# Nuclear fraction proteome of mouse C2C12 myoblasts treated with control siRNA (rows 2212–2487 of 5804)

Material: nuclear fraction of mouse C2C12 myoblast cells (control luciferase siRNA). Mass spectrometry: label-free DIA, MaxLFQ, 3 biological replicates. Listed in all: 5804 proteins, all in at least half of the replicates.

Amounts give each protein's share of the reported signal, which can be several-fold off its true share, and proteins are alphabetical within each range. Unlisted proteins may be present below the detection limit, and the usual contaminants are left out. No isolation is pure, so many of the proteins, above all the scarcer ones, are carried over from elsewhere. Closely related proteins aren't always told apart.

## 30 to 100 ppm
- Aars1 (Alanine--tRNA ligase, cytoplasmic) [Q8BGQ7] | known location: cytoplasm and nucleus
- Abraxas1 (BRCA1-A complex subunit Abraxas 1) [Q8BPZ8] | known location: nucleus
- Acaa1a (3-ketoacyl-CoA thiolase A, peroxisomal) [Q921H8] | known location: peroxisome
- Acd (Adrenocortical dysplasia protein) [Q5EE38] | known location: nucleus and chromosome
- Actr10 (Actin-related protein 10) [Q9QZB7] | known location: cytoplasm and cytoskeleton
- Add2 (Beta-adducin) [Q9QYB8] | known location: cytoplasm and cytoskeleton
- Add3 (Gamma-adducin) [Q9QYB5] | known location: cytoplasm and cytoskeleton
- Adss2 (Adenylosuccinate synthetase isozyme 2) [P46664] | known location: cytoplasm and mitochondrion
- Afg2a (ATPase family gene 2 protein homolog A) [Q3UMC0] | known location: cytoplasm and mitochondrion
- Ahsa1 (Activator of 90 kDa heat shock protein ATPase homolog 1) [Q8BK64] | known location: cytoplasm and cytosol
- Alad (Delta-aminolevulinic acid dehydratase) [P10518] | known location: cytoplasm and cytosol
- Alg8 (Dolichyl pyrophosphate Glc1Man9GlcNAc2 alpha-1,3-glucosyltransferase) [Q6P8H8] | known location: endoplasmic reticulum
- Angptl2 (Angiopoietin-related protein 2) [Q9R045] | known location: secreted
- Ankrd11 (Ankyrin repeat domain-containing protein 11) [E9Q4F7] | known location: nucleus
- Anp32b (Acidic leucine-rich nuclear phosphoprotein 32 family member B) [Q9EST5] | known location: nucleus
- Anxa11 (Annexin A11) [P97384] | known location: cytoplasm and melanosome
- Anxa7 (Annexin A7) [Q07076]
- Ap1m1 (AP-1 complex subunit mu-1) [P35585] | known location: Golgi and cytoplasmic vesicle
- Apoo (MICOS complex subunit Mic26) [Q9DCZ4] | known location: mitochondrion and endoplasmic reticulum
- Aprt (Adenine phosphoribosyltransferase) [P08030] | known location: cytoplasm
- Arl8b (ADP-ribosylation factor-like protein 8B) [Q9CQW2] | known location: late endosome membrane and lysosome
- Armcx2 (Armadillo repeat-containing X-linked protein 2) [Q6A058] | known location: mitochondrion
- Arpc5 (Actin-related protein 2/3 complex subunit 5) [Q9CPW4] | known location: cytoplasm and cytoskeleton
- Ass1 (Argininosuccinate synthase) [P16460] | known location: cytoplasm and cytosol
- Atic (Bifunctional purine biosynthesis protein ATIC) [Q9CWJ9] | known location: cytoplasm and cytosol
- Atp6v1d (V-type proton ATPase subunit D) [P57746] | known location: membrane and cytoplasmic vesicle
- Atrx (Transcriptional regulator ATRX) [Q61687] | known location: nucleus and chromosome
- Atxn2 (Ataxin-2) [O70305] | known location: cytoplasm
- Bag1 (BAG family molecular chaperone regulator 1) [Q60739] | known location: nucleus and cytoplasm
- Bbx (HMG box transcription factor BBX) [Q8VBW5] | known location: nucleus
- Bckdk (Branched-chain alpha-ketoacid dehydrogenase kinase) [O55028] | known location: mitochondrion
- Brd3 (Bromodomain-containing protein 3) [Q8K2F0] | known location: nucleus and chromosome
- Bri3bp (BRI3-binding protein) [Q8BXV2] | known location: mitochondrion
- Brpf3 (Bromodomain and PHD finger-containing protein 3) [B2KF05] | known location: nucleus
- C1galt1 (Glycoprotein-N-acetylgalactosamine 3-beta-galactosyltransferase 1) [Q9JJ06] | known location: membrane
- Ca2 (Carbonic anhydrase 2) [P00920] | known location: cytoplasm and cell membrane
- Calu (Calumenin) [O35887] | known location: endoplasmic reticulum and Golgi
- Casp3 (Caspase-3) [P70677] | known location: cytoplasm
- Cbr1 (Carbonyl reductase [NADPH] 1) [P48758] | known location: cytoplasm
- Ccdc59 (Thyroid transcription factor 1-associated protein 26) [Q8R2N0] | known location: nucleus
- Ccdc6 (Coiled-coil domain-containing protein 6) [D3YZP9] | known location: cytoplasm and cytoskeleton
- Ccnyl1 (Cyclin-Y-like protein 1) [D3YUJ3] | known location: cell membrane
- Cd63 (CD63 antigen) [P41731] | known location: cell membrane and lysosome
- Cdk5rap2 (CDK5 regulatory subunit-associated protein 2) [Q8K389] | known location: cytoplasm and cytoskeleton
- Cep89 (Centrosomal protein of 89 kDa) [Q9CZX2] | known location: cytoplasm and cytosol
- Cers2 (Ceramide synthase 2) [Q924Z4] | known location: endoplasmic reticulum
- Chaf1a (Chromatin assembly factor 1 subunit A) [Q9QWF0] | known location: nucleus
- Chaf1b (Chromatin assembly factor 1 subunit B) [Q9D0N7] | known location: nucleus and cytoplasm
- Clcn5 (H(+)/Cl(-) exchange transporter 5) [Q9WVD4] | known location: Golgi and endosome membrane
- Cnot1 (CCR4-NOT transcription complex subunit 1) [Q6ZQ08] | known location: cytoplasm and p-body
- Cobll1 (Cordon-bleu protein-like 1) [Q3UMF0]
- Coil (Coilin) [Q5SU73] | known location: nucleus and cajal body
- Col6a3 (Collagen, type VI, alpha 3) [E9PWQ3]
- Cox7c (Cytochrome c oxidase subunit 7C, mitochondrial) [P17665] | known location: mitochondrion
- Crebbp (Histone lysine acetyltransferase CREBBP) [P45481] | known location: cytoplasm and nucleus
- Csk (Tyrosine-protein kinase CSK) [P41241] | known location: cytoplasm and cell membrane
- Csnk1g1 (Casein kinase I isoform gamma-1) [Q8BTH8] | known location: cytoplasm
- Ctsb (Cathepsin B) [P10605] | known location: lysosome and melanosome
- Cwc27 (Spliceosome-associated protein CWC27 homolog) [Q3TKY6] | known location: nucleus
- Dcaf7 (DDB1- and CUL4-associated factor 7) [P61963] | known location: cytoplasm and nucleus
- Ddx20 (Probable ATP-dependent RNA helicase DDX20) [Q9JJY4] | known location: cytoplasm and nucleus
- Dennd2a (DENN domain-containing protein 2A) [Q8C4S8] | known location: cytoplasm and cytoskeleton
- Dhfr (Dihydrofolate reductase) [P00375] | known location: mitochondrion and cytoplasm
- Dhx33 (ATP-dependent RNA helicase DHX33) [Q80VY9] | known location: nucleus and nucleolus
- Eif2a (Eukaryotic translation initiation factor 2A) [Q8BJW6]
- Eif3k (Eukaryotic translation initiation factor 3 subunit K) [Q9DBZ5] | known location: nucleus and cytoplasm
- Emc10 (ER membrane protein complex subunit 10) [Q3TAS6] | known location: secreted and endoplasmic reticulum
- Eny2 (Transcription and mRNA export factor ENY2) [Q9JIX0] | known location: nucleus and nucleoplasm
- Epha2 (Ephrin type-A receptor 2) [Q03145] | known location: cell membrane and cell projection
- Ercc2 (General transcription and DNA repair factor IIH helicase subunit XPD) [O08811] | known location: nucleus and cytoplasm
- Ergic1 (Endoplasmic reticulum-Golgi intermediate compartment protein 1) [Q9DC16] | known location: endoplasmic reticulum and Golgi
- Fabp5 (Fatty acid-binding protein 5) [Q05816] | known location: cytoplasm and nucleus
- Fam111a (Serine protease FAM111A) [Q9D2L9] | known location: nucleus and chromosome
- Fam50a (Protein FAM50A) [Q9WV03] | known location: nucleus
- Far1 (Fatty acyl-CoA reductase 1) [Q922J9] | known location: peroxisome
- Fen1 (Flap endonuclease 1) [P39749] | known location: nucleus and nucleolus
- Fhl1 (Four and a half LIM domains protein 1) [P97447] | known location: cytoplasm and nucleus
- Fhod1 (FH1/FH2 domain-containing protein 1) [Q6P9Q4] | known location: cytoplasm and cytosol
- Fkbp1a (Peptidyl-prolyl cis-trans isomerase FKBP1A) [P26883] | known location: cytoplasm and cytosol
- Fkbp4 (Peptidyl-prolyl cis-trans isomerase FKBP4) [P30416] | known location: cytoplasm and cytosol
- Fosl1 (Fos-related antigen 1) [P48755] | known location: nucleus
- Foxk1 (Forkhead box protein K1) [P42128] | known location: nucleus and cytoplasm
- Gapvd1 (GTPase-activating protein and VPS9 domain-containing protein 1) [Q6PAR5] | known location: membrane and endosome
- Gcn1 (Stalled ribosome sensor GCN1) [E9PVA8] | known location: cytoplasm
- Gemin8 (Gem-associated protein 8) [Q8BHE1] | known location: nucleus and gem
- Glce (D-glucuronyl C5-epimerase) [Q9EPS3] | known location: Golgi
- Glrx3 (Glutaredoxin-3) [Q9CQM9] | known location: cytoplasm and cytosol
- Got1 (Aspartate aminotransferase, cytoplasmic) [P05201] | known location: cytoplasm
- Gpr39 (G-protein coupled receptor 39) [Q5U431] | known location: cell membrane
- Gxylt2 (Glucoside xylosyltransferase 2) [Q810K9] | known location: membrane
- Hars1 (Histidine--tRNA ligase, cytoplasmic) [Q61035] | known location: cytoplasm
- Hexim1 (Protein HEXIM1) [Q8R409] | known location: nucleus and cytoplasm
- Hint1 (Adenosine 5'-monophosphoramidase HINT1) [P70349] | known location: cytoplasm and nucleus
- Hira (Protein HIRA) [Q61666] | known location: nucleus and pml body
- Homer3 (Homer protein homolog 3) [Q99JP6] | known location: cytoplasm and postsynaptic density
- Hook3 (Protein Hook homolog 3) [Q8BUK6] | known location: cytoplasm and cytoskeleton
- Hoxc11 (Homeobox protein Hox-C11) [P31313] | known location: nucleus
- Hprt1 (Hypoxanthine-guanine phosphoribosyltransferase) [P00493] | known location: cytoplasm
- Hsd17b4 (Peroxisomal multifunctional enzyme type 2) [P51660] | known location: peroxisome
- Htra2 (Serine protease HTRA2, mitochondrial) [Q9JIY5] | known location: mitochondrion
- Ifitm2 (Interferon-induced transmembrane protein 2) [Q99J93] | known location: cell membrane and lysosome
- Incenp (Inner centromere protein) [Q9WU62] | known location: chromosome and centromere
- Ino80e (INO80 complex subunit E) [D3Z3H0]
- Itgav (Integrin alpha-V) [P43406] | known location: cell membrane and cell junction
- Itsn2 (Intersectin-2) [Q9Z0R6] | known location: cytoplasm
- Jarid2 (Protein Jumonji) [Q62315] | known location: nucleus
- Jtb (Protein JTB) [O88824] | known location: membrane and mitochondrion
- Kin (DNA/RNA-binding protein KIN17) [Q8K339] | known location: nucleus and cytoplasm
- Klf3 (Krueppel-like factor 3) [Q60980] | known location: nucleus
- Knl1 (Outer kinetochore KNL1 complex subunit KNL1) [Q66JQ7] | known location: nucleus and chromosome
- Krt19 (Keratin, type I cytoskeletal 19) [P19001]
- Lamtor2 (Ragulator complex protein LAMTOR2) [Q9JHS3] | known location: late endosome membrane and lysosome
- Larp4b (La-related protein 4B) [Q6A0A2] | known location: cytoplasm and cytosol
- Lig3 (DNA ligase 3) [P97386] | known location: nucleus
- Lims1 (LIM and senescent cell antigen-like-containing domain protein 1) [Q99JW4] | known location: cell junction and focal adhesion
- Lin7c (Protein lin-7 homolog C) [O88952] | known location: cell membrane and basolateral cell membrane
- Lrch2 (Leucine-rich repeat and calponin homology domain-containing protein 2) [Q3UMG5]
- Lrrfip1 (Leucine-rich repeat flightless-interacting protein 1) [Q3UZ39] | known location: nucleus and cytoplasm
- Lsm14b (Protein LSM14 homolog B) [Q8CGC4] | known location: cytoplasm and cytoplasmic ribonucleoprotein granule
- Lta4h (Leukotriene A-4 hydrolase) [P24527] | known location: cytoplasm
- Mafk (Transcription factor MafK) [Q61827] | known location: nucleus
- Man1a2 (Mannosyl-oligosaccharide 1,2-alpha-mannosidase IB) [P39098] | known location: Golgi
- Mapk14 (Mitogen-activated protein kinase 14) [P47811] | known location: cytoplasm and nucleus
- Mapk3 (Mitogen-activated protein kinase 3) [Q63844] | known location: cytoplasm and nucleus
- Marcks (Myristoylated alanine-rich C-kinase substrate) [P26645] | known location: cell membrane and cytoplasm
- Me1 (NADP-dependent malic enzyme) [P06801] | known location: cytoplasm
- Med26 (Mediator of RNA polymerase II transcription subunit 26) [Q7TN02] | known location: nucleus
- Mfsd5 (Molybdate-anion transporter) [Q921Y4] | known location: cell membrane
- Mga (MAX gene-associated protein) [A2AWL7] | known location: nucleus
- Mgat1 (Alpha-1,3-mannosyl-glycoprotein 2-beta-N-acetylglucosaminyltransferase) [P27808] | known location: Golgi and cytoplasm
- Mgat2 (Alpha-1,6-mannosyl-glycoprotein 2-beta-N-acetylglucosaminyltransferase) [Q921V5] | known location: Golgi
- Mical2 ([F-actin]-monooxygenase MICAL2) [Q8BML1] | known location: cytoplasm and nucleus
- Micu1 (Calcium uptake protein 1, mitochondrial) [Q8VCX5] | known location: mitochondrion
- Mob1b/Mob1a (MOB kinase activator 1B) [Q8BPB0] | known location: cytoplasm and nucleus
- Morc2a (ATPase MORC2A) [Q69ZX6] | known location: nucleus and cytoplasm
- Morc3 (MORC family CW-type zinc finger protein 3) [F7BJB9] | known location: nucleus and nucleoplasm
- Mrpl2 (Large ribosomal subunit protein uL2m) [Q9D773] | known location: mitochondrion
- Mrpl22 (Large ribosomal subunit protein uL22m) [Q8BU88] | known location: mitochondrion
- Mrpl23 (Large ribosomal subunit protein uL23m) [O35972] | known location: mitochondrion
- Mrpl3 (Large ribosomal subunit protein uL3m) [Q99N95] | known location: mitochondrion
- Mrpl45 (Large ribosomal subunit protein mL45) [Q9D0Q7] | known location: mitochondrion
- Mrpl46 (Large ribosomal subunit protein mL46) [Q9EQI8] | known location: mitochondrion
- Mrpl47 (Large ribosomal subunit protein uL29m) [Q8K2Y7] | known location: mitochondrion
- Mrpl58 (Large ribosomal subunit protein mL62) [Q8R035] | known location: mitochondrion
- Mrps11 (Small ribosomal subunit protein uS11m) [Q9DCA2] | known location: mitochondrion
- Msantd4 (Myb/SANT-like DNA-binding domain-containing protein 4) [Q91YU3]
- Mtfr1l (Mitochondrial fission regulator 1-like) [Q9CWE0] | known location: mitochondrion
- Mtnd4 (NADH-ubiquinone oxidoreductase chain 4) [P03911] | known location: mitochondrion
- Mug1 (Murinoglobulin-1) [P28665] | known location: secreted
- Myh11 (Myosin-11) [O08638] | known location: melanosome and cytoplasm
- Nabp1 (SOSS complex subunit B2) [Q8BGW5] | known location: nucleus
- Nckap1 (Nck-associated protein 1) [P28660] | known location: cell membrane and cell projection
- Ndufa5 (NADH dehydrogenase [ubiquinone] 1 alpha subcomplex subunit 5) [Q9CPP6] | known location: mitochondrion
- Nelfcd (Negative elongation factor D) [Q922L6] | known location: nucleus
- Nfib (Nuclear factor 1 B-type) [P97863] | known location: nucleus
- Nfic (Nuclear factor 1 C-type) [P70255] | known location: nucleus
- Nherf2 (Na(+)/H(+) exchange regulatory cofactor NHE-RF2) [Q9JHL1] | known location: endomembrane system and nucleus
- Nkap (NF-kappa-B-activating protein) [Q9D0F4] | known location: nucleus
- Nploc4 (Nuclear protein localization protein 4 homolog) [P60670] | known location: cytoplasm and cytosol
- Nras (GTPase NRas) [P08556] | known location: cell membrane and Golgi
- Nsmce2 (E3 SUMO-protein ligase NSE2) [Q91VT1] | known location: nucleus and chromosome
- Nudt16l1 (Tudor-interacting repair regulator protein) [Q8VHN8] | known location: nucleus
- Nufip2 (FMR1-interacting protein NUFIP2) [Q5F2E7] | known location: nucleus and cytoplasm
- Ostf1 (Osteoclast-stimulating factor 1) [Q62422] | known location: cytoplasm
- Oxct1 (Succinyl-CoA:3-ketoacid coenzyme A transferase 1, mitochondrial) [Q9D0K2] | known location: mitochondrion
- Pacsin2 (Protein kinase C and casein kinase substrate in neurons protein 2) [Q9WVE8] | known location: cytoplasm and cytoskeleton
- Palld (Palladin) [Q9ET54] | known location: cytoplasm and cytoskeleton
- Pcolce (Procollagen C-endopeptidase enhancer 1) [Q61398] | known location: secreted
- Pdhx (Pyruvate dehydrogenase protein X component, mitochondrial) [Q8BKZ9] | known location: mitochondrion
- Pdia4 (Protein disulfide-isomerase A4) [P08003] | known location: endoplasmic reticulum and melanosome
- Pfkl (ATP-dependent 6-phosphofructokinase, liver type) [P12382] | known location: cytoplasm
- Phc1 (Polyhomeotic-like protein 1) [Q64028] | known location: nucleus
- Phf12 (PHD finger protein 12) [Q5SPL2] | known location: nucleus
- Phf23 (PHD finger protein 23) [Q8BSN5] | known location: nucleus and cytoplasm
- Phf6 (PHD finger protein 6) [Q9D4J7] | known location: nucleus and nucleolus
- Plscr1 (Phospholipid scramblase 1) [Q9JJ00] | known location: cell membrane and nucleus
- Pole (DNA polymerase epsilon catalytic subunit A) [Q9WVF7] | known location: nucleus
- Polr3f (DNA-directed RNA polymerase III subunit RPC6) [Q921X6] | known location: nucleus
- Ppfibp1 (Liprin-beta-1) [Q8C8U0] | known location: cytoplasm and cell cortex
- Ppm1l (Protein phosphatase 1L) [Q8BHN0] | known location: membrane
- Ppp4c (Serine/threonine-protein phosphatase 4 catalytic subunit) [P97470] | known location: cytoplasm and nucleus
- Prdx3 (Thioredoxin-dependent peroxide reductase, mitochondrial) [P20108] | known location: mitochondrion and cytoplasm
- Prim1 (DNA primase small subunit) [P20664]
- Prkag1 (5'-AMP-activated protein kinase subunit gamma-1) [O54950]
- Prkar2a (cAMP-dependent protein kinase type II-alpha regulatory subunit) [P12367] | known location: cytoplasm and cell membrane
- Prpf38a (Pre-mRNA-splicing factor 38A) [Q4FK66] | known location: nucleus
- Prr14 (Proline-rich protein 14) [Q7TPN9] | known location: chromosome and nucleus
- Prrx1 (Paired mesoderm homeobox protein 1) [P63013] | known location: nucleus
- Ptpn14 (Tyrosine-protein phosphatase non-receptor type 14) [Q62130] | known location: cytoplasm and cytoskeleton
- Rab21 (Ras-related protein Rab-21) [P35282] | known location: endoplasmic reticulum and Golgi
- Rab8a (Ras-related protein Rab-8A) [P55258] | known location: cell membrane and Golgi
- Rabl3 (Rab-like protein 3) [Q9D4V7]
- Rad18 (E3 ubiquitin-protein ligase RAD18) [Q9QXK2] | known location: nucleus and cytoplasm
- Rad23b (UV excision repair protein RAD23 homolog B) [P54728] | known location: nucleus and cytoplasm
- Rcn1 (Reticulocalbin-1) [Q05186] | known location: endoplasmic reticulum
- Rhbdd1 (Rhomboid-related protein 4) [Q8BHC7] | known location: endoplasmic reticulum and mitochondrion
- Rhob (Rho-related GTP-binding protein RhoB) [P62746] | known location: late endosome membrane and cell membrane
- Rnpc3 (RNA-binding region-containing protein 3) [Q3UZ01] | known location: nucleus
- Rpa2 (Replication protein A 32 kDa subunit) [Q62193] | known location: nucleus and pml body
- Rpf1 (Ribosome production factor 1) [Q7TND5] | known location: nucleus and nucleolus
- Rras (Ras-related protein R-Ras) [P10833] | known location: cell membrane
- Rrm2 (Ribonucleoside-diphosphate reductase subunit M2) [P11157] | known location: cytoplasm and nucleus
- Rrp36 (Ribosomal RNA processing protein 36 homolog) [Q3UFY0] | known location: nucleus and nucleolus
- Rsu1 (Ras suppressor protein 1) [Q01730]
- Runx1 (Runt-related transcription factor 1) [Q03347] | known location: nucleus
- Runx3 (Runt-related transcription factor 3) [Q64131] | known location: nucleus and cytoplasm
- Samhd1 (Deoxynucleoside triphosphate triphosphohydrolase SAMHD1) [Q60710] | known location: nucleus and chromosome
- Sbf1 (Myotubularin-related protein 5) [Q6ZPE2] | known location: cytoplasm and perinuclear region
- Sdad1 (Protein SDA1 homolog) [Q80UZ2] | known location: nucleus and nucleolus
- Sde2 (Splicing regulator SDE2) [Q8K1J5] | known location: nucleus and cytoplasm
- Sec24c (Sec24-related gene family, member C (S. cerevisiae)) [A0A286YDI8]
- Sec63 (Translocation protein SEC63 homolog) [Q8VHE0] | known location: endoplasmic reticulum
- Sema7a (Semaphorin-7A) [Q9QUR8] | known location: cell membrane
- Senp7 (Sentrin-specific protease 7) [Q8BUH8] | known location: cytoplasm
- Sgcb (Beta-sarcoglycan) [P82349] | known location: cell membrane and sarcolemma
- Sh3glb1 (Endophilin-B1) [Q9JK48] | known location: cytoplasm and Golgi
- Sinhcaf (SIN3-HDAC complex-associated factor) [Q8C8M1] | known location: nucleus
- Slc25a51 (Mitochondrial nicotinamide adenine dinucleotide transporter SLC25A51) [Q5HZI9] | known location: mitochondrion
- Slc35a1 (CMP-sialic acid transporter) [Q61420] | known location: Golgi
- Slmap (Sarcolemmal membrane-associated protein) [Q3URD3] | known location: cell membrane and sarcolemma
- Snap23 (Synaptosomal-associated protein 23) [O09044] | known location: cell membrane and synapse
- Snx2 (Sorting nexin-2) [Q9CWK8] | known location: early endosome membrane and cell projection
- Srp14 (Signal recognition particle 14 kDa protein) [P16254] | known location: cytoplasm
- Srprb (Signal recognition particle receptor subunit beta) [P47758] | known location: endoplasmic reticulum
- Stat3 (Signal transducer and activator of transcription 3) [P42227] | known location: cytoplasm and nucleus
- Stx5 (Syntaxin-5) [Q8K1E0] | known location: endoplasmic reticulum and Golgi
- Stxbp2 (Syntaxin-binding protein 2) [Q64324]
- Taf11 (Transcription initiation factor TFIID subunit 11) [Q99JX1] | known location: nucleus
- Taf12 (Transcription initiation factor TFIID subunit 12) [Q8VE65] | known location: nucleus
- Taf3 (Transcription initiation factor TFIID subunit 3) [Q5HZG4] | known location: nucleus
- Taf5l (TAF5-like RNA polymerase II p300/CBP-associated factor-associated factor 65 kDa subunit 5L) [Q91WQ5] | known location: nucleus
- Taf6l (TAF6-like RNA polymerase II p300/CBP-associated factor-associated factor 65 kDa subunit 6L) [Q8R2K4] | known location: nucleus
- Tars1 (Threonine--tRNA ligase 1, cytoplasmic) [Q9D0R2] | known location: cytoplasm
- Tasor (Protein TASOR) [Q69ZR9] | known location: nucleus and chromosome
- Tax1bp1 (Tax1-binding protein 1 homolog) [Q3UKC1] | known location: cytoplasm and mitochondrion
- Tcea1 (Transcription elongation factor A protein 1) [P10711] | known location: nucleus
- Tfg (TFG protein) [Q9Z1A1]
- Timmdc1 (Complex I assembly factor TIMMDC1, mitochondrial) [Q8BUY5] | known location: mitochondrion
- Tle3 (Transducin-like enhancer protein 3) [Q08122] | known location: nucleus
- Tm9sf1 (Transmembrane 9 superfamily member 1) [Q9DBU0] | known location: lysosome and cytoplasmic vesicle
- Tm9sf4 (Transmembrane 9 superfamily member 4) [Q8BH24] | known location: membrane and Golgi
- Tmem167a (Protein kish-A) [Q9CR64] | known location: Golgi
- Toe1 (Target of EGR1 protein 1) [Q9D2E2] | known location: nucleus and nucleolus
- Tpgs1 (Tubulin polyglutamylase complex subunit 1) [Q99MS8] | known location: cytoplasm and cytoskeleton
- Tprn (Taperin) [A2AI08] | known location: cell projection and stereocilium
- Tpst2 (Protein-tyrosine sulfotransferase 2) [O88856] | known location: Golgi
- Tram1 (Translocating chain-associated membrane protein 1) [Q91V04] | known location: endoplasmic reticulum
- Trpm4 (Transient receptor potential cation channel subfamily M member 4) [Q7TN37] | known location: cell membrane and endoplasmic reticulum
- Trpm7 (Transient receptor potential cation channel subfamily M member 7) [Q923J1] | known location: cell membrane and cytoplasmic vesicle membrane
- Ttc3 (E3 ubiquitin-protein ligase TTC3) [O88196] | known location: nucleus and cytoplasm
- Tubg1 (Tubulin gamma-1 chain) [P83887] | known location: cytoplasm and cytoskeleton
- Uap1l1 (UDP-N-acetylhexosamine pyrophosphorylase-like protein 1) [Q3TW96]
- Ubap2 (Ubiquitin-associated protein 2) [Q91VX2] | known location: nucleus and chromosome
- Ube2d2 (Ubiquitin-conjugating enzyme E2 D2) [P62838]
- Ubl4a (Ubiquitin-like protein 4A) [P21126] | known location: cytoplasm and cytosol
- Ubn2 (Ubinuclein-2) [Q80WC1]
- Ugp2 (UTP--glucose-1-phosphate uridylyltransferase) [Q91ZJ5] | known location: cytoplasm
- Uhrf2 (E3 ubiquitin-protein ligase UHRF2) [Q7TMI3] | known location: nucleus and chromosome
- Upf2 (Regulator of nonsense transcripts 2) [A2AT37] | known location: cytoplasm and perinuclear region
- Uqcrq (Cytochrome b-c1 complex subunit 8) [Q9CQ69] | known location: mitochondrion
- Usf1 (Upstream stimulatory factor 1) [Q61069] | known location: nucleus
- Usf2 (Upstream stimulatory factor 2) [Q64705] | known location: nucleus
- Utp18 (U3 small nucleolar RNA-associated protein 18 homolog) [Q5SSI6] | known location: nucleus and nucleolus
- Vps4b (Vacuolar protein sorting-associated protein 4B) [P46467] | known location: late endosome membrane
- Wbp2 (WW domain-binding protein 2) [P97765] | known location: cytoplasm and nucleus
- Wdhd1 (WD repeat and HMG-box DNA-binding protein 1) [P59328] | known location: nucleus and nucleoplasm
- Wdr46 (WD repeat-containing protein 46) [Q9Z0H1] | known location: nucleus and nucleolus
- Xrcc6 (X-ray repair cross-complementing protein 6) [P23475] | known location: nucleus and chromosome
- Zfp273 (Zinc finger protein 273) [F6UQD0]
- Zfp512b (Zinc finger protein 512B) [B7ZCR6]
- Zfp7 (Zinc finger protein 7) [Q3TFZ4]
- Zfp827 (Zinc finger protein 827) [A0A571BE87]
- Zmat2 (Zinc finger matrin-type protein 2) [Q9CPW7] | known location: nucleus
- Znf32 (Zinc finger protein 32) [Q80V23] | known location: nucleus
- Znf598 (E3 ubiquitin-protein ligase ZNF598) [Q80YR4] | known location: cytoplasm and cytosol
- Znf654 (Zinc finger protein 654) [Q9DAU9] | known location: nucleus